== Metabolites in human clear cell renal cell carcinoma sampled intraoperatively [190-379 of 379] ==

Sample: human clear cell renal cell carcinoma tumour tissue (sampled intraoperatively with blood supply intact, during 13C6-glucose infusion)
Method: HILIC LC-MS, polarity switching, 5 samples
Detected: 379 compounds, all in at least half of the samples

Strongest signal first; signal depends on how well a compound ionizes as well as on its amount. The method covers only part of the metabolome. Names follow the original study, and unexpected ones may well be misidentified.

rank	compound
190	CDP-ethanolamine
191	N1-Methyl-2-pyridone-5-carboxamide
192	7-Methylguanine
193	gamma-Glutamylalanine
194	4-Guanidinobutanoic acid
195	Quinolinic acid
196	Disaccharide
197	CAR 14:1
198	2-Ethylhydracrylic acid
199	2-Methyl-3-hydroxybutyric acid
200	DEET
201	Orotidine
202	CDP-choline
203	Saccharic acid
204	Benzaldehyde
205	2,5-Di-tert-butylhydroquinone
206	cAMP
207	Glyceric acid
208	CAR 8:1
209	CMP-N-acetylneuraminic acid
210	Glutarylcarnitine
211	3-Hydroxytrimethyllysine
212	Glycine
213	Dinoterb
214	CAR 10:0
215	gamma-Glutamylglycine
216	N2-Acetylornithine
217	Saccharopine
218	CMP
219	CAR 20:4
220	2-Oxoisovaleric acid
221	N1,N12-Diacetylspermine
222	gamma-Glutamylcysteine
223	Orotic acid
224	gamma-Glutamylproline
225	Pentitol
226	N-Formylkynurenine
227	NMN
228	1,5-Naphthalenediamine
229	Hydroxytryptophan
230	CAR 12:0
231	beta-Asp-Gly
232	UDP
233	2-Octenedioic acid
234	CAR 8:0
235	Triethyl phosphate
236	16-Hydroxyhexadecanoic acid
237	CAR 3:0;DC
238	Octanoic acid
239	7alpha-Hydroxy-3-oxo-4-cholestenoic acid
240	Arachidic acid
241	Acetylcholine
242	Ondansetron
243	Homocitrulline
244	Targinine
245	5,5-Dimethylhydantoin
246	Sedoheptulose 7-phosphate
247	1-Methyluric acid
248	N-Acetylalanine
249	Glucosamine 6-phosphate
250	Eicosapentaenoic acid
251	Guanidinosuccinic acid
252	N-Acetylisoleucine
253	CAR 6:0;DC
254	Stearoylethanolamide
255	Ecgonine
256	Uracil
257	Suberic acid
258	2-tert-Butyl-4-ethylphenol
259	Stachyose
260	Testosterone sulfate
261	N8-Acetylspermidine
262	Caffeine
263	Cyclic ADP-ribose
264	Imidazoleacetic acid
265	Undecanedicarboxylic acid
266	O-Succinylhomoserine
267	Acesulfame
268	N-Acetylhexosamine
269	CAR 12:1
270	Asparaginyl-lysine
271	6-Phosphogluconic acid
272	Hypotaurine
273	Carnosine
274	Deoxycholic acid
275	Argininosuccinic acid
276	Sebacic acid
277	10-Hydroxydecanoic acid
278	Ureidopropionic acid
279	S-(2-Succinyl)cysteine
280	Cysteinylglycine
281	Tartaric acid
282	Glycodeoxycholic acid
283	N-Butylbenzenesulfonamide
284	Ephedrine
285	Valeric acid
286	Lumichrome
287	Indole-3-lactic acid
288	N-Acetylvaline
289	N-Acetyltyrosine
290	Glyceraldehyde 3-phosphate
291	Formiminoglutamic acid
292	CAR 12:0;O
293	Deoxycytidine
294	Piperine
295	N-Acetylputrescine
296	Homocysteine
297	Metoclopramide
298	Picolinic acid
299	4-Hydroxyphenylpyruvic acid
300	UTP
301	Hexanoic acid
302	Methionine sulfone
303	N-Methylglutamic acid
304	Dihydroxyacetone phosphate
305	CAR 16:0;O
306	Cinnamic acid
307	N-Formylmethionine
308	Salicylic acid
309	GDP
310	N-Acetylphenylalanine
311	Phosphoenolpyruvic acid
312	N4-Acetylcytidine
313	GDP-hexose
314	S-Lactoylglutathione
315	Hexosamine phosphate
316	Indole-3-acetic acid
317	Dodecanedioic acid
318	Erythritol
319	N-Acetylaspartylglutamic acid
320	N-Acetylcarnosine
321	Dihydroorotic acid
322	Undecanedioic acid
323	FAD
324	3-Hydroxydecanoic acid
325	GDP-fucose
326	N-Acetylleucine
327	Xanthosine
328	S-Sulfocysteine
329	Vanillylmandelic acid
330	4-Pyridoxic acid
331	5-Hydroxylysine
332	Glycylaspartic acid
333	5-Aminolevulinic acid
334	Indole-3-pyruvic acid
335	Retinol
336	N-Acetylmethionine
337	Cysteic acid
338	NADP+
339	Anserine
340	Saccharin
341	3-Hydroxydodecanoic acid
342	2-Hydroxymyristic acid
343	S-(2-Succinyl)glutathione
344	CDP
345	3-Hydroxykynurenine
346	Dihydrobiopterin
347	Glycocholic acid
348	Hydroxyoctanoic acid
349	NADH
350	Cystathionine
351	Cortisol
352	Dihydrouracil
353	Cortisone
354	2-Aminooctanoic acid
355	Allantoin
356	CAR 5:1
357	Androsterone glucuronide
358	4-Hydroxy-3-methoxyphenylglycol sulfate
359	N-Acetyltryptophan
360	4-Aminohippuric acid
361	Phenylacetylglycine
362	Adenylosuccinic acid
363	Succinyladenosine
364	GTP
365	3-Hydroxydecanedioic acid
366	Salicyluric acid
367	Thiamine
368	Kynurenic acid
369	Coenzyme A
370	Ferulic acid 4-sulfate
371	Palmitoleic acid
372	Cuminaldehyde
373	NADPH
374	Acetyl-CoA
375	FMN
376	Riboflavin
377	Esomeprazole
378	Bupivacaine
379	Quinine